## Oxidoreductase (SCO2285) in Streptomyces coelicolor

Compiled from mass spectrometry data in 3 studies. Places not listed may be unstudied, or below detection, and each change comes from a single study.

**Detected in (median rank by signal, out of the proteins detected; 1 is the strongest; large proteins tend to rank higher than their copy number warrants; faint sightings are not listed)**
cultured cells	rank 1100 of 1900 (2 studies, 910 to 1300)

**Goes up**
strain 2H1I vs wild type — Streptomyces coelicolor colonies grown on SFM agar — 2.4× (n=3)
strain 8H1B vs wild type — Streptomyces coelicolor colonies grown on SFM agar — 2.1× (n=3)
strain 9H1A vs wild type — Streptomyces coelicolor colonies grown on SFM agar — 2.2× (n=3)
strain 9H1B vs wild type — Streptomyces coelicolor colonies grown on SFM agar — 2.1× (n=3)